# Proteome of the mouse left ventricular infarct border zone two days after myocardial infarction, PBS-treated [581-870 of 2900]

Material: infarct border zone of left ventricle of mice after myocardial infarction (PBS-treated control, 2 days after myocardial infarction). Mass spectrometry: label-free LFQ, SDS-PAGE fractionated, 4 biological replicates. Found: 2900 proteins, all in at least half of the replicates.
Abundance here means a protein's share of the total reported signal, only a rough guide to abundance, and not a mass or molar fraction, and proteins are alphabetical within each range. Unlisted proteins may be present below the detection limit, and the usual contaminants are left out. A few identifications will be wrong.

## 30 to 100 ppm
Abcb8
Acaa1a/Acaa1b
Acad8
Acp6
Acsf2
Actn1
Actr1b
Actr3
Afg2a/Katnal2
Ahsg
Ak4
Akap9
Akr1a1
Akr1b10
Aldh1a1
Amacr
Ampd3
Anp32a
Ap1b1
Apeh
Apobec2
Apoe
Arl6ip5
Asrgl1
Atad3a
Atp1a2
Atp6v1a
Bckdhb
Blvrb
Bphl
Calu
Camk2d
Cand1
Capzb
Ccdc90b
Cct4
Cct5
Cct6a
Cdc42
Cfh
Clic4
Clpp
Cluh
Cmbl
Cndp2
Comt
Cops2
Coq10a
Cox20
Cox7a2
Cox7c
Cpox
Csl
Ctnnb1
Ctsb
Cyb5a
Cyb5b
Cyb5r3
D2hgdh
Dcn
Ddx1
Ddx39b
Dglucy
Dnaja3
Dnm2
Dsc2
Dsg2
Dstn
Dtna
Echdc2
Echdc3
Eif3e
Eif4a2
Eif4a3
Eif4h
Eml2
Endog
Ethe1
F2
Fabp5
Fahd2a
Fam210a
Fech
Fhl1
Fkbp3
Fkbp4
Fn1
Fundc2
Fxr1
Ganab
Gars1
Gart
Gcdh
Gdi1
Glrx
Glrx3
Glrx5
Glul
Gnai2
Gpcpd1
Gpt
Gpx1
Grpel1
H1-2
H2ac12/H2aj/H2ac15/…
Hccs
Hdhd2
Higd1a
Hnrnpd
Hnrnpf
Hnrnpl
Hnrnpu
Hrg
Hsd17b4
Hspa1a/Hspa1b
Hspa4l
Hspb2
Huwe1
Iba57
Inhca
Ipo5
Isca2
Isoc1
Itih3
Itpr3
Jph2
Klhl41
Kyat1
Kyat3
L2hgdh
Lars2
Limch1
Lmod2
Lpl
Lrg1
Lum
Lypla1
Macf1
Mavs
Mcee
Mecr
Mgll
Micos13
Mrpl41
Msra
mt-Nd2
Mvp
Myl6
Nap1l4
Naxd
Ndufab1
Ndufaf3
Ndufb2
Nfs1
Nqo1
Nsfl1c
Ola1
Oplah
Orm1
Otub1
Pabpc4
Pacsin3
Pc
Pcmt1
Pdcd6ip
Pdia6
Perm1
Pgd
Phpt1
Plin2
Plpbp
Pmpcb
Ppa1
Ppp1ca
Ppp1r7
Ppp2ca/Ppp2cb
Prkaca
Prkar2a
Prxl2b
Psma1
Psma2
Psma3
Psma5
Psma6
Psmb1
Psmb2
Psmb3
Psmc1
Psmc3
Psmc5
Psmc6
Psmd1
Psmd11
Psmd7
Psme1
Psme2
Ptgr3
Pura
Qdpr
Rab14
Rab1b
Rab2a
Rab6a/Rab6b
Rab7a
Rack1
Raly
Ran
Rhoa
Rpl10a
Rpl12
Rpl13
Rpl14
Rpl18
Rpl22
Rpl4
Rpl6
Rpl7
Rpl9
Rplp0
Rplp2
Rpn1
Rps10
Rps13
Rps15
Rps15a
Rps16
Rps17
Rps20
Rps3a
Rps4x
Rps7
Rras2
Rsu1
Rtn4
S100a10
S100a9
Saa1
Sdr39u1
Serpina1d
Serpinb6b
Serpinf2
Serping1
Sfpq
Sgca
Sgcb
Sgcd
Sh3bgr
Shmt2
Sirt5
Slc27a1
Slc2a4
Slc4a1
Slmap
Spta1
Ssbp1
Suox
Syncrip
Synpo2l
Taco1
Tagln2
Tango2
Tcp1
Tfam
Timm13
Timm9
Tmem143
Tmem65
Tns1
Tomm22
Tomm40
Tomm70
Tpm4
Tpp2
Trappc4
Tst
Tubb2a
Txlnb
Txn2
Txnl1
Txnrd1
Ube2v1
Uchl3/Uchl4
Unc45b
Uqcrh
Usp14
Vapa
Vapb
Wars1
Ybx1
Ywhah